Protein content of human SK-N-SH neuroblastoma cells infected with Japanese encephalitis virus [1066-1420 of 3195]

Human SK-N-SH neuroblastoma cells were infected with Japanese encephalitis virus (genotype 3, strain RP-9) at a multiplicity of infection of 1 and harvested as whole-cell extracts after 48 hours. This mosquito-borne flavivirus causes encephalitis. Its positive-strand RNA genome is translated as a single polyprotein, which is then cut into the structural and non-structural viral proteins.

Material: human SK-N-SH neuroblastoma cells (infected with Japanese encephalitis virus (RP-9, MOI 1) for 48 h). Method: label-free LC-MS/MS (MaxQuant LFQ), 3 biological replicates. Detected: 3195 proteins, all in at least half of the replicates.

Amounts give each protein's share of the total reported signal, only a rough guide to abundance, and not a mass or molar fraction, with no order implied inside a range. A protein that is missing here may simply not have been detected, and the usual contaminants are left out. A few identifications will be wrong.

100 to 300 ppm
ADD1 – Alpha-adducin
ADRM1 – Proteasomal ubiquitin receptor ADRM1
AGK – Acylglycerol kinase, mitochondrial
AGPS – Alkyldihydroxyacetonephosphate synthase, peroxisomal
AIMP2 – Aminoacyl tRNA synthase complex-interacting multifunctional protein 2
AIP – AH receptor-interacting protein
AK1 – Adenylate kinase isoenzyme 1
AK3 – GTP:AMP phosphotransferase AK3, mitochondrial
AKR1A1 – Aldo-keto reductase family 1 member A1
ALDOC – Fructose-bisphosphate aldolase C
ANXA4 – Annexin A4
ARPC5 – Actin-related protein 2/3 complex subunit 5
ATP5PB – ATP synthase peripheral stalk subunit b, mitochondrial
BAG2 – BAG family molecular chaperone regulator 2
BCAS2 – Pre-mRNA-splicing factor SPF27
BLVRA – Biliverdin reductase A
BOP1 – Ribosome biogenesis protein BOP1
BRIX1 – Ribosome biogenesis protein BRX1 homolog
BZW1 – eIF5-mimic protein 2
CAMK2D – Calcium/calmodulin-dependent protein kinase type II subunit delta
CAPN1 – Calpain-1 catalytic subunit
CAT – Catalase
CDK5 – Cyclin-dependent kinase 5
CELF1 – CUGBP Elav-like family member 1
CFL2 – Cofilin-2
CHGA – Chromogranin-A
CNDP2 – Cytosolic non-specific dipeptidase
CPNE1 – Copine-1
CPOX – Oxygen-dependent coproporphyrinogen-III oxidase, mitochondrial
CPSF7 – Cleavage and polyadenylation specificity factor subunit 7
CSTF2 – Cleavage stimulation factor subunit 2
CTBP2 – C-terminal-binding protein 2
CTSA – Lysosomal protective protein
CYC1 – Cytochrome c1, heme protein, mitochondrial
DDX23 – Probable ATP-dependent RNA helicase DDX23
DNAJC8 – DnaJ homolog subfamily C member 8
DPP3 – Dipeptidyl peptidase 3
EDC4 – Enhancer of mRNA-decapping protein 4
EEA1 – Early endosome antigen 1
EIF2AK2 – Interferon-induced, double-stranded RNA-activated protein kinase
EIF3J – Eukaryotic translation initiation factor 3 subunit J
EIF4G2 – Eukaryotic translation initiation factor 4 gamma 2
EMILIN1 – EMILIN-1
FKBP2 – Peptidyl-prolyl cis-trans isomerase FKBP2
FKBP3 – Peptidyl-prolyl cis-trans isomerase FKBP3
FLOT2 – Flotillin-2
GAA – Lysosomal alpha-glucosidase
GGH – Gamma-glutamyl hydrolase
GLG1 – Golgi apparatus protein 1
GRHPR – Glyoxylate reductase/hydroxypyruvate reductase
HDGFL2 – Hepatoma-derived growth factor-related protein 2
HGS – Hepatocyte growth factor-regulated tyrosine kinase substrate
HINT2 – Adenosine 5'-monophosphoramidase HINT2
HMGB3 – High mobility group protein B3
HPCAL1 – Hippocalcin-like protein 1
HUWE1 – E3 ubiquitin-protein ligase HUWE1
IDH3B – Isocitrate dehydrogenase [NAD] subunit beta, mitochondrial
IPO4 – Importin-4
ITGA6 – Integrin alpha-6
ITGB5 – Integrin beta-5
IVD – Isovaleryl-CoA dehydrogenase, mitochondrial
LAMTOR1 – Ragulator complex protein LAMTOR1
MAP2K2 – Dual specificity mitogen-activated protein kinase kinase 2
MAT2B – Methionine adenosyltransferase 2 subunit beta
MBNL1 – Muscleblind-like protein 1
MOGS – Mannosyl-oligosaccharide glucosidase
MPST – 3-mercaptopyruvate sulfurtransferase
MRE11 – Double-strand break repair protein MRE11
MRPL15 – Large ribosomal subunit protein uL15m
MRTO4 – mRNA turnover protein 4 homolog
MSH6 – DNA mismatch repair protein Msh6
MYEF2 – Myelin expression factor 2
MYH14 – Myosin-14
MYL1/MYL3 – Myosin light chain 1/3, skeletal muscle isoform
NANS – N-acetylneuraminate-9-phosphate synthase
NDUFA5 – NADH dehydrogenase [ubiquinone] 1 alpha subcomplex subunit 5
NDUFA8 – NADH dehydrogenase [ubiquinone] 1 alpha subcomplex subunit 8
NDUFB10 – NADH dehydrogenase [ubiquinone] 1 beta subcomplex subunit 10
NDUFS2 – NADH dehydrogenase [ubiquinone] iron-sulfur protein 2, mitochondrial
NDUFV1 – NADH dehydrogenase [ubiquinone] flavoprotein 1, mitochondrial
NOC2L – Nucleolar complex protein 2 homolog
NPLOC4 – Nuclear protein localization protein 4 homolog
P3H3 – Prolyl 3-hydroxylase 3
PAPSS1 – Bifunctional 3'-phosphoadenosine 5'-phosphosulfate synthase 1
PCMT1 – Protein-L-isoaspartate(D-aspartate) O-methyltransferase
PCNP – PEST proteolytic signal-containing nuclear protein
PDLIM1 – PDZ and LIM domain protein 1
PFDN6 – Prefoldin subunit 6
PFKM – ATP-dependent 6-phosphofructokinase, muscle type
PLAA – Phospholipase A-2-activating protein
PML – Protein PML
PPID – Peptidyl-prolyl cis-trans isomerase D
PPP5C – Serine/threonine-protein phosphatase 5
PRMT5 – Protein arginine N-methyltransferase 5
PRPF40A – Pre-mRNA-processing factor 40 homolog A
PRPS1 – Ribose-phosphate pyrophosphokinase 1
PSMB4 – Proteasome subunit beta type-4
PSMD8 – 26S proteasome non-ATPase regulatory subunit 8
PSME3 – Proteasome activator complex subunit 3
PTK7 – Inactive tyrosine-protein kinase 7
RAB1B – Ras-related protein Rab-1B
RAD50 – DNA repair protein RAD50
RAVER1 – Ribonucleoprotein PTB-binding 1
RDX – Radixin
RPL37 – Large ribosomal subunit protein eL37
SAP18 – Histone deacetylase complex subunit SAP18
SARS1 – Serine--tRNA ligase, cytoplasmic
SART1 – U4/U6.U5 tri-snRNP-associated protein 1
SCRIB – Protein scribble homolog
SEC23IP – SEC23-interacting protein
SEC24C – Protein transport protein Sec24C
SEC61B – Protein transport protein Sec61 subunit beta
SF3B5 – Splicing factor 3B subunit 5
SGTA – Small glutamine-rich tetratricopeptide repeat-containing protein alpha
SLC25A1 – Tricarboxylate transport protein, mitochondrial
SLC25A11 – Mitochondrial 2-oxoglutarate/malate carrier protein
SMS – Spermine synthase
SNX6 – Sorting nexin-6
SON – Protein SON
SRPRA – Signal recognition particle receptor subunit alpha
STAU1 – Double-stranded RNA-binding protein Staufen homolog 1
STUB1 – E3 ubiquitin-protein ligase CHIP
SUMO1 – Small ubiquitin-related modifier 1
SUPT5H – Transcription elongation factor SPT5
SYNPO2 – Synaptopodin-2
TIAL1 – Nucleolysin TIAR
TIMM44 – Mitochondrial import inner membrane translocase subunit TIM44
TMED7/TICAM2 – Transmembrane emp24 domain-containing protein 7
TOP2B – DNA topoisomerase 2-beta
TSN – Translin
TXNRD1 – Thioredoxin reductase 1, cytoplasmic
UQCRH – Cytochrome b-c1 complex subunit 6, mitochondrial
VAPB – Vesicle-associated membrane protein-associated protein B/C
VTA1 – Vacuolar protein sorting-associated protein VTA1 homolog
WDR43 – WD repeat-containing protein 43
WDR5 – WD repeat-containing protein 5
YKT6 – Synaptobrevin homolog YKT6

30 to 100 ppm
ABHD10 – Palmitoyl-protein thioesterase ABHD10, mitochondrial
ABHD14B – Putative protein-lysine deacylase ABHD14B
ACBD3 – Golgi resident protein GCP60
ACOT9 – Acyl-coenzyme A thioesterase 9, mitochondrial
ACOX1 – Peroxisomal acyl-coenzyme A oxidase 1
ACP1 – Low molecular weight phosphotyrosine protein phosphatase
ADK – Adenosine kinase
ADNP – Activity-dependent neuroprotector homeobox protein
ALDH1B1 – Aldehyde dehydrogenase X, mitochondrial
ALDH6A1 – Methylmalonate-semialdehyde/malonate-semialdehyde dehydrogenase [acylating], mitochondrial
AP2A2 – AP-2 complex subunit alpha-2
AP2M1 – AP-2 complex subunit mu
AP3B1 – AP-3 complex subunit beta-1
APEH – Acylamino-acid-releasing enzyme
ARL3 – ADP-ribosylation factor-like protein 3
ARL8B – ADP-ribosylation factor-like protein 8B
ATP13A1 – Endoplasmic reticulum transmembrane helix translocase
ATP1A3 – Sodium/potassium-transporting ATPase subunit alpha-3
ATP1B1 – Sodium/potassium-transporting ATPase subunit beta-1
ATP5F1EP2/ATP5F1E – ATP synthase subunit epsilon-like protein, mitochondrial
ATP5ME – ATP synthase F(0) complex subunit e, mitochondrial
ATP5MG – ATP synthase F(0) complex subunit g, mitochondrial
BAG6 – Large proline-rich protein BAG6
CAP2 – Adenylyl cyclase-associated protein 2
CARHSP1 – Calcium-regulated heat-stable protein 1
CAVIN3 – Caveolae-associated protein 3
CDH2 – Cadherin-2
CHERP – Calcium homeostasis endoplasmic reticulum protein
CHTOP – Chromatin target of PRMT1 protein
CKAP5 – Cytoskeleton-associated protein 5
CLTB – Clathrin light chain B
CMPK1 – UMP-CMP kinase
CNPY3 – Protein canopy homolog 3
COPG2 – Coatomer subunit gamma-2
COPS3 – COP9 signalosome complex subunit 3
COPZ1 – Coatomer subunit zeta-1
COX6C – Cytochrome c oxidase subunit 6C
COX7A2 – Cytochrome c oxidase subunit 7A2, mitochondrial
CPSF3 – Cleavage and polyadenylation specificity factor subunit 3
CPT1A – Carnitine O-palmitoyltransferase 1, liver isoform
CRKL – Crk-like protein
CRTAP – Cartilage-associated protein
CRYBG1 – Beta/gamma crystallin domain-containing protein 1
CSTF1 – Cleavage stimulation factor subunit 1
CTBP1 – C-terminal-binding protein 1
CTHRC1 – Collagen triple helix repeat-containing protein 1
CUTA – Protein CutA
CYB5A – Cytochrome b5
CYB5B – Cytochrome b5 type B
CYFIP1 – Cytoplasmic FMR1-interacting protein 1
DCPS – m7GpppX diphosphatase
DCTN3 – Dynactin subunit 3
DDX27 – Probable ATP-dependent RNA helicase DDX27
DDX39A – ATP-dependent RNA helicase DDX39A
DECR1 – 2,4-dienoyl-CoA reductase [(3E)-enoyl-CoA-producing], mitochondrial
DIS3 – Exosome complex exonuclease RRP44
DPM1 – Dolichol-phosphate mannosyltransferase subunit 1
DYNC1LI2 – Cytoplasmic dynein 1 light intermediate chain 2
ECI1 – Enoyl-CoA delta isomerase 1, mitochondrial
EHD2 – EH domain-containing protein 2
EIF1 – Eukaryotic translation initiation factor 1
EIF2B1 – Translation initiation factor eIF2B subunit alpha
EIF3K – Eukaryotic translation initiation factor 3 subunit K
EIF3M – Eukaryotic translation initiation factor 3 subunit M
EIF4A2 – Eukaryotic initiation factor 4A-II
EMC1 – ER membrane protein complex subunit 1
ESYT2 – Extended synaptotagmin-2
FAF2 – FAS-associated factor 2
FARSA – Phenylalanine--tRNA ligase alpha subunit
FDPS – Farnesyl pyrophosphate synthase
FLII – Protein flightless-1 homolog
GGCT – Gamma-glutamylcyclotransferase
GNA13 – Guanine nucleotide-binding protein subunit alpha-13
GNAI1 – Guanine nucleotide-binding protein G(i) subunit alpha-1
GNAQ – Guanine nucleotide-binding protein G(q) subunit alpha
GNG12 – Guanine nucleotide-binding protein G(I)/G(S)/G(O) subunit gamma-12
GNL3 – Guanine nucleotide-binding protein-like 3
GNS – N-acetylglucosamine-6-sulfatase
GPS1 – COP9 signalosome complex subunit 1
GSS – Glutathione synthetase
HEXA – Beta-hexosaminidase subunit alpha
HIBCH – 3-hydroxyisobutyryl-CoA hydrolase, mitochondrial
HPRT1 – Hypoxanthine-guanine phosphoribosyltransferase
HSDL2 – Hydroxysteroid dehydrogenase-like protein 2
HTATSF1 – 17S U2 SnRNP complex component HTATSF1
IDI1 – Isopentenyl-diphosphate Delta-isomerase 1
IGF2BP2 – Insulin-like growth factor 2 mRNA-binding protein 2
IGF2R – Cation-independent mannose-6-phosphate receptor
IKBIP – Inhibitor of nuclear factor kappa-B kinase-interacting protein
IRGQ – Immunity-related GTPase family Q protein
ISG15 – Ubiquitin-like protein ISG15
KCTD12 – BTB/POZ domain-containing protein KCTD12
KGD4 – Alpha-ketoglutarate dehydrogenase component 4
LAMTOR3 – Ragulator complex protein LAMTOR3
LARP1 – La-related protein 1
LGALS3 – Galectin-3
LRP1 – Prolow-density lipoprotein receptor-related protein 1
LSM8 – U6 snRNA-associated Sm-like protein LSm8
LSS – Lanosterol synthase
M6PR – Cation-dependent mannose-6-phosphate receptor
MESD – LRP chaperone MESD
METAP1 – Methionine aminopeptidase 1
MLEC – Malectin
MPRIP – Myosin phosphatase Rho-interacting protein
MRPL3 – Large ribosomal subunit protein uL3m
MRPL37 – Large ribosomal subunit protein mL37
MRPL46 – Large ribosomal subunit protein mL46
MRPL47 – Large ribosomal subunit protein uL29m
MRPL50 – Large ribosomal subunit protein mL50
MRPS22 – Small ribosomal subunit protein mS22
MT-CO2 – Cytochrome c oxidase subunit 2
MTA2 – Metastasis-associated protein MTA2
MTHFD1L – Monofunctional C1-tetrahydrofolate synthase, mitochondrial
NAA10 – N-alpha-acetyltransferase 10
NCOA5 – Nuclear receptor coactivator 5
NDUFS4 – NADH dehydrogenase [ubiquinone] iron-sulfur protein 4, mitochondrial
NDUFV2 – NADH dehydrogenase [ubiquinone] flavoprotein 2, mitochondrial
NEDD8 – Ubiquitin-like protein NEDD8
NEK9 – Serine/threonine-protein kinase Nek9
NIPSNAP2 – Protein NipSnap homolog 2
NIPSNAP3A – Protein NipSnap homolog 3A
NIT2 – Omega-amidase NIT2
NME4 – Nucleoside diphosphate kinase, mitochondrial
NMT1 – Glycylpeptide N-tetradecanoyltransferase 1
NPTN – Neuroplastin
NUP107 – Nuclear pore complex protein Nup107
NUP50 – Nuclear pore complex protein Nup50
NUP54 – Nucleoporin p54
NUP62 – Nuclear pore glycoprotein p62
NUP88 – Nuclear pore complex protein Nup88
OCIAD1 – OCIA domain-containing protein 1
OPA1 – Dynamin-like GTPase OPA1, mitochondrial
PDLIM4 – PDZ and LIM domain protein 4
PES1 – Pescadillo homolog
PFDN5 – Prefoldin subunit 5
PGM3 – Phosphoacetylglucosamine mutase
PHF5A – PHD finger-like domain-containing protein 5A
PMVK – Phosphomevalonate kinase
PNP – Purine nucleoside phosphorylase
POFUT1 – GDP-fucose protein O-fucosyltransferase 1
POLDIP2 – Polymerase delta-interacting protein 2
POR – NADPH--cytochrome P450 reductase
PPIH – Peptidyl-prolyl cis-trans isomerase H
PPM1F – Protein phosphatase 1F
PPP1R14B/LIMK2 – Protein phosphatase 1 regulatory subunit 14B
PPP1R18 – Phostensin
PPP1R8 – Nuclear inhibitor of protein phosphatase 1
PPP1R9B – Neurabin-2
PPP3CA – Protein phosphatase 3 catalytic subunit alpha
PRCP – Lysosomal Pro-X carboxypeptidase
PRKRA – Interferon-inducible double-stranded RNA-dependent protein kinase activator A
PRPF31 – U4/U6 small nuclear ribonucleoprotein Prp31
PRPF6 – Pre-mRNA-processing factor 6
PRRC2C – Protein PRRC2C
PSAP – Prosaposin
PSMD5 – 26S proteasome non-ATPase regulatory subunit 5
PTPA – Serine/threonine-protein phosphatase 2A activator
PXN – Paxillin
RAB3GAP2 – Rab3 GTPase-activating protein non-catalytic subunit
RANBP3 – Ran-binding protein 3
RFTN1 – Raftlin
RHOT2 – Mitochondrial Rho GTPase 2
RNPS1 – RNA-binding protein with serine-rich domain 1
RPA2 – Replication protein A 32 kDa subunit
RRP1B – Ribosomal RNA processing protein 1 homolog B
SAMM50 – Sorting and assembly machinery component 50 homolog
SBDS – Ribosome maturation protein SBDS
SCARB2 – Lysosome membrane protein 2
SCFD1 – Sec1 family domain-containing protein 1
SEC23A – Protein transport protein Sec23A
SEH1L – Nucleoporin SEH1
SEPTIN10 – Septin-10
SEPTIN6 – Septin-6
SF3B4 – Splicing factor 3B subunit 4
SF3B6 – Splicing factor 3B subunit 6
SFXN3 – Sideroflexin-3
SH3BGRL – Adapter SH3BGRL
SKIC8 – Superkiller complex protein 8
SLC1A5 – Neutral amino acid transporter B(0)
SLC25A24 – Mitochondrial adenyl nucleotide antiporter SLC25A24
SMARCA4/SMARCA2 – SWI/SNF-related matrix-associated actin-dependent regulator of chromatin subfamily A member 4
SMARCC1 – SWI/SNF complex subunit SMARCC1
SNX2 – Sorting nexin-2
SNX27 – Sorting nexin-27
SNX3 – Sorting nexin-3
SPCS2 – Signal peptidase complex subunit 2
SRPRB – Signal recognition particle receptor subunit beta
SRRM1 – Serine/arginine repetitive matrix protein 1
SRSF11 – Serine/arginine-rich splicing factor 11
STT3A – Dolichyl-diphosphooligosaccharide--protein glycosyltransferase subunit STT3A
STXBP1 – Syntaxin-binding protein 1
SYNE1 – Nesprin-1
TACO1 – Translational activator of cytochrome c oxidase 1
TAF15 – TATA-binding protein-associated factor 2N
TECR – Very-long-chain enoyl-CoA reductase
TFG – Protein TFG
THOP1 – Thimet oligopeptidase
TIMM13 – Mitochondrial import inner membrane translocase subunit Tim13
TIMM9 – Mitochondrial import inner membrane translocase subunit Tim9
TJP1 – Tight junction protein 1
TM9SF3 – Transmembrane 9 superfamily member 3
TMED2 – Transmembrane emp24 domain-containing protein 2
TMX1 – Thioredoxin-related transmembrane protein 1
TOMM22 – Mitochondrial import receptor subunit TOM22 homolog
TPP1 – Tripeptidyl-peptidase 1
TRMT112 – Multifunctional methyltransferase subunit TRM112-like protein
UMPS – Uridine 5'-monophosphate synthase
UTP14A – U3 small nucleolar RNA-associated protein 14 homolog A
VAMP3 – Vesicle-associated membrane protein 3
VAPA – Vesicle-associated membrane protein-associated protein A
VASP – Vasodilator-stimulated phosphoprotein
VBP1 – Prefoldin subunit 3
WDR77 – Methylosome protein WDR77
WDR82 – WD repeat-containing protein 82
XPNPEP1 – Xaa-Pro aminopeptidase 1
YLPM1 – YLP motif-containing protein 1
ZC3H18 – Zinc finger CCCH domain-containing protein 18
ZNF512 – Zinc finger protein 512